**Spata5 – Spermatogenesis-associated protein 5, Mus musculus**

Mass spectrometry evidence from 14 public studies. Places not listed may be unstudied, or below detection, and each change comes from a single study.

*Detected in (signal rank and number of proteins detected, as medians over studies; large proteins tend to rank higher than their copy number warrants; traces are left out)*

B cells	rank 600 of 7500 (1 study)
ML-1 cells	rank 1000 of 7000 (1 study)
MH22a cells	rank 1100 of 6300 (1 study)
NSC-34 cells	rank 1800 of 6300 (1 study)
Th2 cells	rank 2500 of 7100 (1 study)
N9 microglia	rank 2400 of 6300 (1 study)
cortical astrocytes	rank 2900 of 6500 (1 study)
Pfa1 embryonic fibroblasts	rank 1900 of 2800 (1 study)
liver	rank 3400 of 5700 (4 studies, 3100 to 3400)

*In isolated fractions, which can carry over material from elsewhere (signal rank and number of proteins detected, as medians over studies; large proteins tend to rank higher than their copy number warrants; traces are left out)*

brain microvessels, microvascular fragments	rank 2500 of 9100 (1 study)

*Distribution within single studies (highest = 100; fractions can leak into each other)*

dorsal spinal cord 100, paw skin 50, dorsal root ganglion 34, sciatic nerve 21

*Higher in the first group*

wild-type Citrobacter rodentium infection vs uninfected — intestinal epithelial cells isolated from the colon of mice — 1.5× (n=2)

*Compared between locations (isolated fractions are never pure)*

dorsal spinal cord vs dorsal root ganglia — Mus musculus — 3× higher (n=6)

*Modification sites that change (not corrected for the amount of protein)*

S18 phosphorylation (A0A0G2JFY0): etoposide (0.5 µM, 4 h) vs untreated — mouse embryonic stem cells grown in SILAC medium — 2.5× lower (n=2)
S273 phosphorylation (A0A0G2JFY0): etoposide (0.5 µM, 4 h) vs untreated — mouse embryonic stem cells grown in SILAC medium — 3.4× lower (n=2)
S278 phosphorylation (A0A0G2JFY0): etoposide (0.5 µM, 4 h) vs untreated — mouse embryonic stem cells grown in SILAC medium — 2.5× lower (n=2)